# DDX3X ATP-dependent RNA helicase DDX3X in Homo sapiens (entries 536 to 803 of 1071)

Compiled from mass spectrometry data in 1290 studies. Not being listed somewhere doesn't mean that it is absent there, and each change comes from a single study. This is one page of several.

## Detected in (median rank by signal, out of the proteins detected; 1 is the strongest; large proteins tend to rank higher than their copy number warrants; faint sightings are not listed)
colon mucosa | #670 of 3300 (3 studies, 650 to 710)
LX-2 cells | #1000 of 7300 (2 studies, 530 to 1500)
CaOV3 cells | #840 of 5000 (1 study)
bone marrow stromal cells | #640 of 2800 (2 studies, 440 to 830)
bone marrow leukemic blasts | #560 of 2200 (1 study)
frontal lobe | #650 of 3000 (1 study)
UPMM2 cells | #660 of 3000 (1 study)
MNT-1 cells | #920 of 5800 (2 studies, 490 to 1400)
fibroblastic foci | #630 of 2700 (1 study)
maternal-fetal contact region | #420 of 1200 (1 study)
umbilical artery | #280 of 500 (1 study)
CD3+ T cells | #690 of 3100 (1 study)
breast lobules | #370 of 900 (1 study)
entorhinal cortex | #860 of 4800 (1 study)
CuFi-5 cells | #760 of 3700 (1 study)
embryo | #430 of 1200 (1 study)
brown adipocytes | #690 of 3100 (1 study)
mitral valve | #690 of 3000 (1 study)
keratinocytes | #790 of 3900 (4 studies, 290 to 1400)
intermediate monocytes | #820 of 4100 (1 study)
cytotrophoblast progenitor cells | #690 of 2900 (1 study)
intestine | #650 of 2600 (1 study)
olfactory neuroepithelial cells | #700 of 2900 (1 study)
placenta barrier model | #1100 of 7000 (1 study)
adipocytes | #790 of 3700 (2 studies, 460 to 1100)
primary hepatocytes | #960 of 5400 (2 studies, 690 to 1200)
spleen | #750 of 3200 (1 study)
LPS141 cells | #1100 of 6600 (1 study)
sonicate fluid | #690 of 2700 (1 study)
MSTO-211H spheroids | #250 of 360 (1 study)
right atrium | #950 of 5200 (2 studies, 870 to 1000)
sperm | #820 of 3800 (4 studies, 500 to 1100)
92-1 cells | #720 of 2900 (1 study)
brain organoids (Homo sapiens with Oropouche virus) | #960 of 5200 (1 study)
BeWo b30 cells | #850 of 4000 (1 study)
pancreatic stellate cells | #880 of 4200 (1 study)
skin-derived mast cells | #870 of 4100 (1 study)
left atrium | #1000 of 5300 (1 study)
menstrual blood-derived mesenchymal stem cells | #490 of 1300 (1 study)
nasal mucosa | #870 of 4000 (1 study)
BJ fibroblasts | #690 of 2500 (1 study)
distal colon | #550 of 1600 (1 study)
choroid plexus organoids | #1100 of 6300 (1 study)
iPSC-derived neural stem cells (Homo sapiens with Zika virus) | #540 of 1500 (1 study)
NB1 cells | #1300 of 8300 (2 studies, 570 to 2000)
KURAMOCHI cells | #1000 of 5100 (1 study)
mammary xenograft tumor (Homo sapiens with Mus musculus) | #1300 of 8100 (1 study)
proximal colon | #550 of 1600 (1 study)
HCT-15 cells | #1100 of 5900 (2 studies, 420 to 1700)
peripheral blood mononuclear cells | #1100 of 5900 (5 studies, 400 to 2200)
bronchoalveolar lavage fluid | #970 of 4600 (1 study)
iPSC-derived neural stem cells | #550 of 1500 (1 study)
iPSC-derived cortical neurons | #1100 of 5500 (2 studies, 780 to 1300)
sensorimotor cortex | #810 of 3200 (1 study)
astrocytes (Homo sapiens with Severe acute respiratory syndrome coronavirus 2) | #1100 of 5600 (1 study)
high-grade glioma | #850 of 3500 (2 studies, 590 to 1100)
patient-derived glioblastoma cells | #920 of 4100 (1 study)
iPSC-derived neural cells | #1300 of 8300 (1 study)
iPSC-derived neural stem cells (Homo sapiens with Dengue virus) | #560 of 1500 (1 study)
kidney | #860 of 3600 (6 studies, 610 to 1900)
GP2d cells | #1200 of 6700 (1 study)
middle temporal gyrus | #830 of 3200 (1 study)
carotid artery | #680 of 2200 (1 study)
white matter | #730 of 2500 (4 studies, 430 to 1500)
air-liquid interface bronchial epithelial cultures (Homo sapiens with Rhinovirus C) | #640 of 1900 (1 study)
pericytes | #1200 of 6500 (1 study)
gingival epithelial cells | #500 of 1100 (1 study)
neuroblastoma cells | #590 of 1600 (1 study)
AML blasts | #1100 of 5800 (2 studies, 520 to 1800)
premotor cortex | #910 of 3700 (1 study)
blood neutrophils | #930 of 3800 (7 studies, 660 to 1700)
subcutaneous adipose tissue | #950 of 3900 (3 studies, 710 to 1800)
hTERT-BJ-5ta fibroblasts | #730 of 2300 (1 study)
lung | #860 of 3200 (8 studies, middle half 610 to 1000)
gastric tumor tissue | #590 of 1500 (1 study)
astrocytes (Homo sapiens with Human immunodeficiency virus 1 with Severe acute respiratory syndrome coronavirus 2) | #1100 of 5600 (1 study)
HepAD38 cells | #1000 of 4400 (1 study)
exocrine pancreas | #1200 of 5800 (2 studies, 840 to 1500)
liver | #1100 of 4700 (21 studies, middle half 890 to 1300)
intrahepatic cholangiocarcinoma cell lines | #810 of 2700 (1 study)
macrophages | #950 of 3600 (2 studies, 920 to 980)
femoral artery | #960 of 3600 (1 study)
iPSC-derived podocytes | #930 of 3400 (1 study)
urinary bladder | #890 of 3100 (2 studies, 840 to 930)
tumor-associated macrophages | #1100 of 4700 (2 studies, 310 to 1900)
CD8+ T cell clones | #860 of 2800 (1 study)
ocular surface | #650 of 1600 (1 study)
appendix | #730 of 2000 (1 study)
cartilage chondrocytes | #910 of 3100 (1 study)
terminal ileum | #640 of 1500 (1 study)
mammary gland | #510 of 950 (1 study)
iPSC-derived neuronal cells | #1400 of 7600 (1 study)
myotubes | #1000 of 3700 (2 studies, 930 to 1100)
HepaRG cells | #800 of 2300 (2 studies, 590 to 1000)
endometrial organoids | #540 of 1100 (1 study)
monocytes | #920 of 3000 (3 studies, 580 to 920)
platelets | #1000 of 3500 (4 studies, 400 to 1200)
cancer-associated fibroblasts | #1400 of 6700 (2 studies, 1100 to 1700)
parietal cortex | #1000 of 3700 (1 study)
melanoma tumor | #880 of 2700 (1 study)
left ventricle | #1200 of 5000 (3 studies, 710 to 1200)
thrombus | #830 of 2300 (1 study)
visceral adipose tissue | #820 of 2300 (1 study)
type 2 skeletal muscle fibers | #760 of 1900 (1 study)
EBC-1 cells | #1200 of 5000 (2 studies, 900 to 1600)
alveolar type 2 epithelial cells | #880 of 2600 (1 study)
infrarenal aorta | #840 of 2300 (1 study)
skeletal muscle organoids | #530 of 920 (1 study)
occipital cortex | #1100 of 3800 (1 study)
interventricular septum | #1300 of 5400 (1 study)
skeletal muscle fibers | #820 of 2200 (5 studies, 500 to 1300)
trigeminal ganglion | #860 of 2300 (1 study)
gastric tumor stroma | #710 of 1500 (1 study)
iPSC-derived skeletal muscle cells | #630 of 1200 (1 study)
CHME3 cells | #1100 of 3800 (1 study)
neutrophils | #1000 of 3100 (4 studies, 800 to 1600)
THP-1 cells (Homo sapiens with Mycobacterium marinum) | #1000 of 3100 (1 study)
substantia nigra | #1300 of 5000 (2 studies, 1200 to 1500)
1BR3-hTERT cells | #1600 of 7400 (1 study)
glomerulus | #820 of 1900 (3 studies, 250 to 1400)
intervertebral disc (Homo sapiens with Mycobacterium tuberculosis) | #710 of 1400 (1 study)
OMM2.3 cells | #1100 of 3300 (1 study)
B-ALL cells | #830 of 1800 (1 study)
tonsil | #910 of 2200 (1 study)
anterior lens capsule | #1400 of 5500 (1 study)
cerebellum | #1200 of 3700 (5 studies, 840 to 2000)
alveoli | #740 of 1400 (1 study)
blood platelets | #1000 of 2600 (4 studies, 560 to 1700)
heart | #1300 of 4200 (3 studies, 900 to 1300)
ovary | #1200 of 3600 (2 studies, 1100 to 1300)
meningioma | #800 of 1600 (2 studies, 460 to 1100)
thoracic aorta | #1700 of 6800 (1 study)
B cells | #1100 of 2900 (3 studies, 540 to 1300)
type 1 skeletal muscle fibers | #880 of 1900 (1 study)
pericytes (Homo sapiens with Human immunodeficiency virus 1 with Severe acute respiratory syndrome coronavirus 2) | #1600 of 6500 (1 study)
gastric tumor tissue immune cells | #830 of 1600 (1 study)
cerebral cortex | #1500 of 5600 (3 studies, 990 to 2100)
pericytes (Homo sapiens with Severe acute respiratory syndrome coronavirus 2) | #1700 of 6500 (1 study)
bile duct | #1400 of 4600 (1 study)
3D bone model | #1200 of 3300 (1 study)
olfactory bulb | #1200 of 3000 (2 studies, 740 to 1600)
medulla oblongata | #1100 of 2900 (1 study)
Hep3B2.1-7 cells | #1700 of 6600 (1 study)
mural thrombus | #880 of 1700 (1 study)
frontal cortex | #1300 of 3700 (5 studies, 620 to 2600)
lymph node | #960 of 2000 (1 study)
CA1 region of hippocampus | #1600 of 5300 (1 study)
PANC-1 and stellate cell co-culture | #1000 of 2200 (1 study)
temporal cortex | #1600 of 5300 (1 study)
hepatocyte spheroids | #1200 of 3200 (3 studies, 1000 to 1400)
hippocampus | #1400 of 4200 (3 studies, 1300 to 1800)
prostate | #1100 of 2500 (3 studies, 940 to 1500)
tumor interstitial fluid | #1100 of 2200 (1 study)
amniotic fluid cells | #1200 of 2700 (1 study)
right atrial appendage | #1400 of 3900 (1 study)
temporal lobe | #1400 of 3800 (1 study)
SNU-423 cells | #1900 of 6600 (1 study)
carotid atherosclerotic plaque | #940 of 1600 (1 study)
lung adenocarcinoma cells | #2000 of 7100 (2 studies, 1100 to 2800)
pancreatic cancer cell lines | #1400 of 3500 (1 study)
saliva | #810 of 1200 (1 study)
CD4+CCR6+ T cells | #1700 of 5000 (1 study)
bile | #1100 of 2000 (2 studies, 980 to 1100)
tear fluid | #1200 of 2700 (6 studies, 940 to 1400)
skeletal muscle | #1100 of 2200 (13 studies, middle half 680 to 1500)
anus | #1200 of 2600 (1 study)
hepatocytes | #1400 of 3300 (5 studies, 890 to 1600)
dental plaque (microbial community with Homo sapiens) | #1200 of 2500 (1 study)
iPSC-derived midbrain dopaminergic neurons | #2100 of 6800 (2 studies, 1300 to 2900)
lung airway cells | #970 of 1500 (1 study)
myocardium | #1300 of 2800 (1 study)
placenta | #1100 of 2000 (2 studies, 930 to 1300)
perirhinal cortex | #1800 of 4900 (1 study)
left ventricle myocardium | #1400 of 2700 (2 studies, 1300 to 1400)
retina | #1700 of 4100 (2 studies, 1300 to 2100)
soleus muscle | #1800 of 4700 (2 studies, 1600 to 2000)
meninges | #1500 of 3100 (1 study)
amygdala | #1200 of 1700 (1 study)
right ventricle myocardium | #1400 of 2600 (1 study)
gingival crevicular fluid (Homo sapiens with microbial community) | #1400 of 2500 (1 study)
MO3.13 cells | #1200 of 1700 (1 study)
thyroid | #1300 of 1900 (3 studies, 1100 to 1400)
seminal vesicle | #1200 of 1800 (1 study)
testis | #1800 of 3900 (2 studies, 1000 to 2700)
mesangial cells | #2500 of 6800 (1 study)
skin mast cells | #1700 of 2900 (1 study)
adipose tissue mast cells | #1700 of 3000 (1 study)
intracellular in epithelial cells (Pseudomonas aeruginosa with Homo sapiens) | #2100 of 4200 (1 study)
synovial membrane | #2800 of 7000 (1 study)
HFF cells infected with parasites (Toxoplasma gondii with Homo sapiens) | #2100 of 4000 (1 study)
prostate tumor orthograft (Homo sapiens with Mus musculus) | #2000 of 3000 (1 study)

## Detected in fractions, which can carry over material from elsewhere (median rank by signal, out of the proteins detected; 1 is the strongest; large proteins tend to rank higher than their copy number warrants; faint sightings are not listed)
HEK293T cells, FUS droplets | #33 of 2400 (1 study)
HEK293T cells, polyG inclusions | #17 of 520 (1 study)
H1299 cells, nuclear inclusions | #52 of 3300 (1 study)
RPE1 cells, chromatin | #65 of 4600 (1 study)
fibroblasts, organelles (Homo sapiens with Murine respirovirus) | #85 of 6700 (1 study)
K562 cells, NP-40-soluble fraction | #92 of 5400 (1 study)
primary NK cells, extracellular vesicles | #53 of 1700 (1 study)
KBM-7 cells, chromatin | #73 of 3200 (1 study)
fibroblasts, organelles | #120 of 6700 (1 study)
HAP1 cells, nucleus | #76 of 2400 (1 study)
HIPEC cells, extracellular vesicles | #74 of 2200 (1 study)
K562 cells, lysosomes | #100 of 3700 (1 study)
HIPEC cells, extracellular vesicles (Homo sapiens with Human betaherpesvirus 5) | #84 of 2300 (1 study)
engineered vascular tissue, ECM-enriched extract (guanidine) | #160 of 7800 (1 study)
HEK293 cells, chromatin | #140 of 4500 (1 study)
K562 cells, lysosomal insoluble fraction | #120 of 3600 (1 study)
HEK293 cells, Sarkosyl-soluble fraction | #120 of 3300 (1 study)
Huh7 cells, cytoplasm | #160 of 5700 (1 study)
HEK293F cells, sucrose cushion pellet | #100 of 2000 (1 study)
HEK293 cells, nucleoplasm | #140 of 3700 (2 studies, 91 to 190)
glioblastoma cells, mitochondria-associated membranes | #230 of 7500 (1 study)
fibroblasts, nucleus (Homo sapiens with Murine respirovirus) | #220 of 6600 (1 study)
virions (Human betaherpesvirus 5 with Homo sapiens) | #130 of 2300 (2 studies, 110 to 150)
fibroblasts, virions (human cytomegalovirus with Homo sapiens) | #55 of 400 (1 study)
fibroblasts, nucleus | #230 of 6600 (1 study)
U2OS cells, chromatin | #190 of 4100 (2 studies, 140 to 240)
HEK293F cells, nucleus | #220 of 5100 (1 study)
KE-37 cells, centrosomes | #160 of 3000 (1 study)
kidney organoids, extracellular matrix | #190 of 3500 (1 study)
fibroblasts, cytosol | #260 of 6100 (1 study)
brain microvessels, microvessels | #130 of 1600 (1 study)
SK-BR-3 cells, membranes | #160 of 2500 (1 study)
U-87 MG cells, extracellular vesicles | #48 of 210 (1 study)
rhabdomyosarcoma cells, membranes | #220 of 4500 (1 study)
PNT2 cells, membranes | #190 of 3000 (1 study)
keratinocytes, integrin adhesion complexes | #130 of 1500 (1 study)
RPE1 cells, DNA-protein cross-links | #160 of 2200 (1 study)
PC-3 cells, membranes | #230 of 4600 (1 study)
HEK293 cells, polysome fractions 9-10 | #190 of 2900 (1 study)
HepG2 cells, mitochondria | #140 of 1700 (1 study)
IMR-90 cells, insoluble fraction | #310 of 7300 (1 study)
OVCAR-8 cells, cell surface | #140 of 1300 (1 study)
KU812 cells, RNA-binding proteome | #140 of 1400 (1 study)
MOLM-13 cells, mitochondria | #180 of 2100 (1 study)
HCT116 cells, nucleus | #200 of 2700 (3 studies, 180 to 360)
iPSC-derived cortical neurons, insoluble fraction | #240 of 3200 (1 study)
engineered vascular tissue, soluble extract | #380 of 8100 (1 study)
16HBE14o- cells, microvesicles | #260 of 3800 (1 study)
SiHa cells, cytoplasm | #200 of 2200 (1 study)
C-33 A cells, cytoplasm | #210 of 2300 (1 study)
kidney organoids, cellular fraction | #280 of 4100 (1 study)
KG-1a cells, SMA-resistant membranes | #230 of 2700 (1 study)
HEK293T cells, microsomes | #350 of 6400 (1 study)
SW1353 cells, ribosomes | #87 of 360 (1 study)
HEK293F cells, cytoplasm | #350 of 5700 (1 study)
MM.1S cells, cell surface | #250 of 2900 (1 study)
MIA PaCa-2 cells, membranes | #220 of 2300 (1 study)
Huh7 cells, nucleus | #310 of 4200 (1 study)
BEAS-2B cells, nucleus | #290 of 3600 (1 study)
HEK293F cells, microsomes | #290 of 3500 (1 study)
fibroblasts, cytosol (Homo sapiens with Murine respirovirus) | #380 of 5900 (1 study)
MIHA cells, extracellular vesicles | #220 of 1800 (1 study)
HEK293 cells, polysome fractions 11-20 | #260 of 2300 (1 study)
HEK293 cells, mitochondria | #380 of 4900 (4 studies, 170 to 830)
HEK293F cells, cytosol | #300 of 2900 (1 study)
U2OS cells, mitochondria | #260 of 2100 (1 study)
H69AR cells, membranes | #170 of 830 (1 study)
HD-MB03 cells, nucleus | #270 of 2200 (1 study)
trophectoderm stem cells, cell surface | #190 of 1000 (1 study)
BEAS-2B cells, cytoplasm | #380 of 3800 (1 study)
HEK293 cells, exported nanoparticle-condensate complexes | #310 of 2500 (1 study)
HCT116 cells, membranes | #340 of 3100 (2 studies, 330 to 360)
monocyte-derived macrophages, cell surface | #190 of 890 (1 study)
cerebral cortex, microvessels | #500 of 6100 (1 study)
HEK293T cells, mitochondria | #340 of 2700 (1 study)
MOLM-14 cells, extracellular vesicles | #350 of 2800 (1 study)
AMO-1 cells, cell surface | #380 of 3400 (1 study)